Cystm1 (Cysteine-rich and transmembrane domain-containing protein 1) in Rattus norvegicus

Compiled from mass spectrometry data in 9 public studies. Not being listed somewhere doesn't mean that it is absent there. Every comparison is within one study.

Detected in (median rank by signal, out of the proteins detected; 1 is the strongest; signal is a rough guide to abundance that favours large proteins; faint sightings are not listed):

* cultured neuronal cells — #1500 of 6300 (1 study)
* cardiomyocytes — #1800 of 4000 (1 study)
* urine — #1300 of 1900 (1 study)
* hippocampus — #4200 of 8500 (2 studies, 2900 to 5500)
* INS-1E cells — #5500 of 10000 (1 study)

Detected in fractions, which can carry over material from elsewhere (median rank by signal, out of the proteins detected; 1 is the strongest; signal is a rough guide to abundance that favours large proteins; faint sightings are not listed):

* brain, synaptic vesicles — #200 of 3200 (1 study)

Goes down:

* membrane-enriched fraction of rat L6 myoblast cell line differentiated into myotubes | 1 day of differentiation vs undifferentiated myoblasts | 1.4-fold (n=3)
* membrane-enriched fraction of rat L6 myoblast cell line differentiated into myotubes | 3 days of differentiation vs undifferentiated myoblasts | 1.7-fold (n=3)
* membrane-enriched fraction of rat L6 myoblast cell line differentiated into myotubes | 7-day myotubes vs undifferentiated myoblasts | 2.6-fold (n=3)

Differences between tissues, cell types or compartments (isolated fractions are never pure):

* Rattus norvegicus brain | synaptic vesicle fraction vs synaptosome fraction | 6.6-fold higher (n=3)
* Rattus norvegicus INS-1E cells | cytoplasm vs total lysate | 8.5-fold lower (n=3)